MKIAA0536 protein (Prpf4b) in Mus musculus

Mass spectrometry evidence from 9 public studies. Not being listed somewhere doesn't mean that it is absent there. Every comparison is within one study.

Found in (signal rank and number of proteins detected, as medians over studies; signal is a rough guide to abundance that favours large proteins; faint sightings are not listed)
• somites	#1200 of 7500 (1 study)
• anterior presomitic mesoderm	#1300 of 7500 (1 study)
• posterior presomitic mesoderm	#1400 of 7400 (1 study)
• AML12 cells	#1700 of 4100 (1 study)
• tendon	#1300 of 2300 (1 study)
• paw skin	#3300 of 6900 (2 studies, 3200 to 3400)
• dorsal root ganglion	#3900 of 8800 (2 studies, 3900 to 4000)
• Hepa 1-6 cells	#3100 of 4500 (1 study)

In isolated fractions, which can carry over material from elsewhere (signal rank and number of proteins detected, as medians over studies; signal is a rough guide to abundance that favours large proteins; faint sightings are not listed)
• forebrain excitatory neurons, nucleus	#140 of 2100 (1 study)

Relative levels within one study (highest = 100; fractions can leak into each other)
• paw skin 100, dorsal root ganglion 81, dorsal spinal cord 52, sciatic nerve 38
• cerebellum 100, olfactory bulb 62, frontal cortex 54, septum 52, down to striatum 48

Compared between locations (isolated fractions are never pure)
• cerebellum vs frontal cortex, in Mus musculus: 1.8-fold higher (n=8)
• dorsal spinal cord vs dorsal root ganglia, in Mus musculus: 1.6-fold lower (n=6)